## HIP1 (Huntingtin-interacting protein 1) in Bos taurus [F1MWF0]

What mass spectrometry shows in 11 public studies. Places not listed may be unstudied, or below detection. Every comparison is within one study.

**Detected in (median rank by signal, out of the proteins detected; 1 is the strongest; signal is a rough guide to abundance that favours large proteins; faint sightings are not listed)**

- blastocyst | no. 390 of 2200 (2 studies, 250 to 540)
- sperm | no. 600 of 1700 (3 studies, 450 to 740)
- oocytes | no. 440 of 840 (1 study)
- 8-12 cell embryo | no. 800 of 1600 (1 study)
- arcuate nucleus | no. 1500 of 4300 (1 study)
- myoblasts | no. 1900 of 4800 (1 study)
- granulosa cells | no. 2300 of 4100 (1 study)
- kidney | no. 3300 of 5200 (1 study)

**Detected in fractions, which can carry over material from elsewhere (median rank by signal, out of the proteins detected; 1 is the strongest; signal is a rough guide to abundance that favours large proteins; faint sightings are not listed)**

- seminal plasma, extracellular vesicles | no. 340 of 1800 (1 study)

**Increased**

- pools of 4 in vivo-developed embryos from Holstein donor cows | blastocyst vs 8-12 cell stage | 5-fold (n=4)